Synaptosome associated protein 91 (SNAP91) in Macaca fascicularis

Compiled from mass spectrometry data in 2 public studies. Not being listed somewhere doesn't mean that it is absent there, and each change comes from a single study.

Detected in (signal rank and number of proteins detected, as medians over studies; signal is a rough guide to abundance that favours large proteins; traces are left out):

- cerebral cortex; no. 210 of 5300 (1 study)
- spinal cord; no. 580 of 5200 (1 study)

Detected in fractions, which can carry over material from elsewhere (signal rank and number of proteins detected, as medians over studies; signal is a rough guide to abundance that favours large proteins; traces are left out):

- cerebral cortex, synaptosomes; no. 380 of 7900 (1 study)